COL21A1 – Collagen alpha-1(XXI) chain in Homo sapiens

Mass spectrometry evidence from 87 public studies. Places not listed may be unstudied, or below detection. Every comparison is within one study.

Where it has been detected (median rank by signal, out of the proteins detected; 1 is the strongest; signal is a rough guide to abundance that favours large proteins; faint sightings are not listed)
  meninges: rank 73 of 3100 (1 study)
  arterial media: rank 53 of 670 (1 study)
  thoracic aorta: rank 240 of 6800 (1 study)
  trigeminal ganglion: rank 160 of 2300 (1 study)
  temporal artery: rank 250 of 4200 (1 study)
  skin dermal-epidermal junction: rank 160 of 920 (1 study)
  breast lobules: rank 190 of 900 (1 study)
  lentoid bodies: rank 640 of 8700 (1 study)
  occipital artery: rank 510 of 4200 (1 study)
  intracranial artery: rank 190 of 420 (1 study)
  aortic valve: rank 590 of 3800 (1 study)
  pancreatic tumor stroma: rank 480 of 1900 (1 study)
  lung tumor: rank 950 of 6800 (2 studies, 900 to 1000)
  carotid atherosclerotic plaque: rank 780 of 4400 (1 study)
  pancreatic stroma: rank 540 of 2000 (1 study)
  skull bone marrow: rank 890 of 4300 (1 study)
  lung fibroblasts on scaffold: rank 270 of 390 (1 study)
  chorionic villus: rank 390 of 680 (1 study)
  skin: rank 1000 of 4700 (4 studies, 420 to 2100)
  olfactory mucosa: rank 900 of 3300 (1 study)
  bile duct: rank 470 of 880 (1 study)
  sural nerve: rank 500 of 920 (1 study)
  midbrain organoids: rank 1400 of 6300 (1 study)
  exocrine pancreas: rank 1400 of 6700 (1 study)
  coronary artery: rank 540 of 880 (1 study)
  alveolar type 2 epithelial cells: rank 1000 of 2600 (1 study)
  exocrine pancreas parenchyma: rank 990 of 2500 (1 study)
  breast: rank 1400 of 4200 (2 studies, 440 to 2300)
  fibroblastic foci: rank 1100 of 2700 (1 study)
  kidney tubules: rank 1500 of 5000 (1 study)
  NCI-H660 cells: rank 2100 of 9500 (1 study)
  skull: rank 1500 of 4200 (2 studies, 670 to 2200)
  amniotic fluid: rank 940 of 1700 (2 studies, 880 to 1000)
  olfactory bulb: rank 1400 of 3300 (1 study)
  placental villi: rank 1400 of 3200 (1 study)
  placental villi (Homo sapiens with Zika virus): rank 1400 of 3200 (1 study)
  iPSC-derived cardioids: rank 1700 of 4600 (1 study)
  testis: rank 1200 of 2000 (1 study)
  pancreatic β-like cell spheroids: rank 1300 of 2400 (1 study)
  femoral artery: rank 1600 of 3600 (1 study)
  heart: rank 1800 of 4300 (2 studies, 1100 to 2500)
  epidermis: rank 1400 of 2600 (1 study)
  pancreatic islets: rank 2300 of 6900 (1 study)
  mitral valve: rank 1200 of 1900 (2 studies, 380 to 2100)
  colon: rank 2100 of 5600 (2 studies, 1200 to 3000)
  kidney tubulointerstitium: rank 2700 of 6800 (1 study)
  cerebral organoids: rank 2800 of 6800 (2 studies, 2700 to 2800)
  pancreas: rank 2700 of 6300 (2 studies, 2200 to 3200)
  kidney: rank 2000 of 3000 (2 studies, 1400 to 2500)
  tumor: rank 3000 of 6200 (1 study)
  choroid plexus organoids: rank 3300 of 6300 (1 study)
  stem cell-derived islets: rank 2800 of 4700 (1 study)
  colorectal tumor: rank 4300 of 10000 (1 study)
  perirhinal cortex: rank 3100 of 4900 (1 study)
  hippocampus: rank 2900 of 4200 (1 study)
  cardiac organoids: rank 3200 of 5100 (2 studies, 2300 to 4100)
  craniopharyngioma: rank 3400 of 5300 (1 study)
  synovial membrane: rank 4000 of 7000 (1 study)
  pancreatic neuroendocrine neoplasm: rank 4100 of 7000 (1 study)
  substantia nigra: rank 3600 of 5200 (1 study)
  endothelial colony forming cells: rank 4700 of 8300 (1 study)
  medulloblastoma: rank 4700 of 7700 (2 studies, 4100 to 5300)
  COR-L24 cells: rank 5000 of 8500 (1 study)
  iPSC-derived neural cells: rank 5200 of 8300 (1 study)
  medulloblastoma tumor: rank 5300 of 8300 (1 study)

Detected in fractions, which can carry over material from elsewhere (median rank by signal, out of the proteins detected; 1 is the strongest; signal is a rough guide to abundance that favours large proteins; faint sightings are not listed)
  3D bone model, culture medium: rank 130 of 2300 (1 study)
  lung scaffold, decellularized extracellular matrix: rank 95 of 480 (1 study)
  lung, extracellular matrix: rank 93 of 320 (1 study)
  placenta, extracellular matrix: rank 230 of 1100 (1 study)
  lung, insoluble fraction: rank 380 of 1400 (1 study)
  brain microvascular endothelial cells, extracellular vesicles: rank 430 of 1500 (1 study)
  cerebral cortex, microvessels: rank 1400 of 6100 (1 study)

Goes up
  doxycycline-induced EWSR1-FLI1 knockdown vs untreated, in human A673 Ewing sarcoma cells with doxycycline-inducible EWSR1-FLI1 shRNA: 2.3-fold (n=3)
  osteogenic induction for 14 days vs growth medium (day 0), control shRNA cells, in human ASC/TERT1 adipose-derived mesenchymal stem cells carrying a control shRNA vector: quantified only in shCtrl day 14 (n=3)
  day 34 vs day 22 of differentiation, in kidney organoids differentiated from human induced pluripotent stem cells: 38-fold (n=3)
  RMC-7977 (168 h) vs DMSO, in human PANC-1 pancreatic cancer cells: 7.7-fold (n=3)
  MS chronic inactive lesion vs MS periplaque white matter, in laser-microdissected formalin-fixed post-mortem human brain tissue: 5.3-fold (n=3)

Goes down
  HSL siRNA knockdown vs control GFP siRNA, in conditioned medium of human adipocytes differentiated in culture from adipose-derived stem cells: 2.8-fold (n=8)
  adrenocortical tumour vs normal adrenal tissue, in adrenal gland tissue from children: 4.3-fold (n=32)
  triple-negative breast tumor vs matched adjacent non-tumor tissue, in surgically resected breast tissue from patients with triple-negative breast cancer: 4.7-fold (n=9)
  ulipristal acetate (12 weeks) vs before treatment, in laser-capture microdissected lobular epithelium and peri-lobular stroma from breast tissue of premenopausal women: 2.7-fold (n=4)
  STIL vs FOXJ1-negative epithelium, in laser-microdissected epithelial cells from human fallopian tube lesions and high-grade serous carcinoma: 3.4-fold (n=8)
  large cell carcinoma vs adenocarcinoma, in early-stage non-small cell lung cancer tumours: 1.4-fold (n=22)

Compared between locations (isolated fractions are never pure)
  heparin cation exchange peak vs protein extract, in guanidine-HCl extracts of thoracic aortic aneurysm tissue from patients: quantified only in CEX heparin peak (n=4)
  FOXJ1-positive vs FOXJ1-negative epithelium, in laser-microdissected epithelial cells from human fallopian tube lesions and high-grade serous carcinoma: 2.1-fold lower (n=25)
  fibroblastic foci vs IPF alveoli, in laser-capture microdissected formalin-fixed lung tissue from humans: 2-fold higher (n=12)
  blood vessels vs alveoli, in laser-microdissected formalin-fixed paraffin-embedded lung sections from people with idiopathic pulmonary fibrosis: 10-fold higher (n=3)
  stroma vs tumor epithelium, in Homo sapiens: 4.1-fold higher (n=15)
  skull vs pelvis, in Homo sapiens: quantified only in Skull (n=15)
  skull vs vertebra, in Homo sapiens: quantified only in Skull (n=15)